# Voltage-dependent L-type calcium channel subunit beta-1 (Cacnb1), Mus musculus

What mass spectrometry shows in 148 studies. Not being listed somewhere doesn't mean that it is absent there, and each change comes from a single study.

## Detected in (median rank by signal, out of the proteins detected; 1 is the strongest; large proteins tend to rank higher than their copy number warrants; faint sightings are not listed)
  plantaris muscle [no. 69 of 300 (1 study)]
  muscle [no. 250 of 3500 (3 studies, 240 to 530)]
  triceps brachii muscle [no. 200 of 2000 (1 study)]
  quadriceps muscle [no. 260 of 3100 (3 studies, 68 to 410)]
  skeletal muscle [no. 340 of 3200 (16 studies, middle half 270 to 500)]
  gastrocnemius muscle [no. 350 of 3100 (6 studies, 270 to 560)]
  rectus femoris muscle [no. 340 of 2700 (1 study)]
  tibialis anterior muscle [no. 370 of 1900 (4 studies, 250 to 510)]
  muscle-tendon junction [no. 600 of 3400 (1 study)]
  soleus muscle [no. 800 of 4200 (5 studies, 530 to 1400)]
  skeletal muscle fibers [no. 560 of 1700 (2 studies, 560 to 570)]
  diaphragm [no. 1100 of 6100 (1 study)]
  striatum [no. 1300 of 5700 (7 studies, 1100 to 2900)]
  thalamus [no. 1700 of 8800 (1 study)]
  dentate gyrus [no. 1200 of 3800 (2 studies, 780 to 1600)]
  frontal cortex [no. 1500 of 5400 (2 studies, 1400 to 1700)]
  C2C12 myotubes [no. 1600 of 5300 (2 studies, 1100 to 2100)]
  cultured hippocampal neurons [no. 1600 of 4400 (1 study)]
  hippocampus [no. 1800 of 4700 (30 studies, middle half 1500 to 2300)]
  tendon [no. 1600 of 3600 (1 study)]
  hippocampal neurons [no. 2300 of 7300 (2 studies, 960 to 3600)]
  hippocampal graft (Homo sapiens with Mus musculus) [no. 2400 of 7600 (1 study)]
  primary neurons [no. 2900 of 9200 (1 study)]
  brain [no. 2500 of 5900 (26 studies, middle half 2000 to 3000)]
  prefrontal cortex [no. 2500 of 5600 (4 studies, 1600 to 2800)]
  cerebral cortex [no. 2800 of 6300 (11 studies, middle half 2000 to 3300)]
  cortex [no. 2700 of 5400 (2 studies, 1800 to 3600)]
  mixed forebrain culture [no. 2200 of 3300 (1 study)]
  cortical neurons [no. 3000 of 6000 (5 studies, 1600 to 4300)]
  cortical neurons (Mus musculus with West Nile virus) [no. 2900 of 4800 (1 study)]
  hypothalamus [no. 3300 of 6200 (4 studies, 1700 to 4400)]
  nucleus accumbens [no. 3100 of 5400 (1 study)]
  corpus callosum [no. 3100 of 5100 (2 studies, 3000 to 3300)]
  heart [no. 3600 of 5900 (2 studies, 2500 to 4700)]
  muscle stem cells [no. 4400 of 6900 (1 study)]
  colon [no. 4700 of 7400 (2 studies, 2500 to 6800)]
  liver [no. 6600 of 11000 (1 study)]
  kidney [no. 7000 of 11000 (1 study)]

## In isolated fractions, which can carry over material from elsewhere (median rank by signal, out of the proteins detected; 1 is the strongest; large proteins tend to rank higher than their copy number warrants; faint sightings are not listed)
  skeletal muscle, soluble fraction [no. 260 of 3100 (1 study)]
  gastrocnemius muscle, soluble fraction [no. 320 of 4300 (1 study)]
  skeletal muscle, myofibrillar fraction [no. 200 of 1100 (1 study)]
  triceps brachii muscle, soluble fraction [no. 190 of 720 (1 study)]
  skeletal muscle, integral membranes [no. 250 of 1100 (1 study)]
  skeletal muscle, insoluble fraction [no. 500 of 1800 (1 study)]
  striatum, synaptosomes [no. 1100 of 7800 (1 study)]
  hippocampus, synaptosomes [no. 930 of 5000 (3 studies, 620 to 1900)]
  hippocampus, synaptic membranes [no. 770 of 2900 (1 study)]
  striatum, synaptic membranes [no. 700 of 2400 (1 study)]

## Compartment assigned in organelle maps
  endoplasmic reticulum (UniProt gives cell membrane and sarcolemma) [cortical neurons]

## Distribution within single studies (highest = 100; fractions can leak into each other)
  skeletal muscle 100, muscle-tendon junction 64, tendon 16
  hippocampus 100, cerebral cortex 77, cerebellum 33
  brain 100, liver 25, kidney 21
  skeletal muscle 100, lung 24, brain 11, heart 6, down to large intestine 2
  hippocampus 100, septum 95, striatum 92, frontal cortex 91, down to cerebellum 18

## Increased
  4 weeks vs 1 week of age, in brain of C57BL/6J mice: 1.6-fold (n=9)
  E15.5 vs E14, in neocortex lysate of CD-1 mice: 2.9-fold (n=3)
  ERK inhibitor (24 h) vs DMSO, in primary myoblasts isolated from mouse gastrocnemius muscle and expanded in culture: quantified only in ERK inhibitor (n=3)

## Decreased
  T-cadherin siRNA vs control siRNA, in C2C12 mouse myotubes: 1.6-fold (n=4)
  COX10 knockout vs wild type, in gastrocnemius muscle of adult male mice: 2.6-fold (n=3)
  R6/2 vs non-carrier, both with astrocyte-targeted ZFP, in striatum of mice: quantified only in Astrocyte ZFP wild-type striatum (n=3)

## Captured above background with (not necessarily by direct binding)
  PROX1 pull-down vs IgG control, in chromatin immunoprecipitates from formaldehyde-crosslinked liver of C57BL/6N mice: quantified only in PROX1 (n=4)
  Anxa1-Cre APEX2 pull-down vs Cre-negative control, Lrrk2 G2019S vehicle, in streptavidin pull-downs of APEX2-biotinylated proteins from the striatum of adult mice with Anxa1-Cre-targeted dopamine axons: 7.5-fold (n=3)

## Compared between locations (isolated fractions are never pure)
  brain capillary fraction vs whole brain lysate, in Mus musculus: quantified only in whole brain (n=4)
  cerebellum vs hippocampus, males, in Mus musculus synaptic membranes: 5-fold lower (n=4)
  cerebellum vs frontal cortex, in Mus musculus: 5.1-fold lower (n=8)
  kidney vs brain, in Mus musculus: 5-fold lower (n=2)
  liver vs brain, in Mus musculus: 4.1-fold lower (n=2)
  tendon vs central muscle, in soleus muscle of mice, dissected into parts: 6.1-fold lower (n=4)
  tendon vs muscle-tendon junction, in soleus muscle of mice, dissected into parts: 4.1-fold lower (n=4)

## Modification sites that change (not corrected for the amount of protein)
  S186 phosphorylation (Q8R3Z5): high KCl (56 mM, 5 min) vs low KCl (5.6 mM, 5 min), in cultured hippocampal neurons from mouse embryos (DIV21): 1.5-fold higher (n=4)
  S26 phosphorylation (Q8R3Z5): pilocarpine-induced status epilepticus vs mock treatment, both 4 h after, diazepam given to both, in hippocampus of adult male C57BL/6N mice: 1.3-fold lower (n=4)
  S59 phosphorylation (Q8R3Z5): pilocarpine-induced status epilepticus vs mock treatment, both 4 h after, diazepam given to both, in hippocampus of adult male C57BL/6N mice: 1.4-fold lower (n=4)
  S62 phosphorylation (Q8R3Z5): pilocarpine-induced status epilepticus vs mock treatment, both 4 h after, diazepam given to both, in hippocampus of adult male C57BL/6N mice: 1.5-fold lower (n=4)